parB (Probable chromosome-partitioning protein ParB), Helicobacter pylori

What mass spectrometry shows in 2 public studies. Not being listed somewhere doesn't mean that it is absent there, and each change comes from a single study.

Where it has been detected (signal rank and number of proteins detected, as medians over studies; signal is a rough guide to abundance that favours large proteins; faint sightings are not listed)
- cultured cells | no. 300 of 1100 (2 studies, 240 to 370)

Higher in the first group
- trypsin shaving vs no trypsin, 10 min, unfixed cells — shaving supernatant of live Helicobacter pylori strain J99 cells — 2.9-fold (n=4)
- trypsin shaving vs no trypsin, 20 min, unfixed cells — shaving supernatant of live Helicobacter pylori strain J99 cells — 3.3-fold (n=4)
- trypsin shaving vs no trypsin, 30 min, unfixed cells — shaving supernatant of live Helicobacter pylori strain J99 cells — 3.4-fold (n=4)
- trypsin shaving vs no trypsin, 10 min, PFA-fixed cells — shaving supernatant of live Helicobacter pylori strain J99 cells — 4.8-fold (n=4)
- trypsin shaving vs no trypsin, 30 min, PFA-fixed cells — shaving supernatant of live Helicobacter pylori strain J99 cells — 3.7-fold (n=4)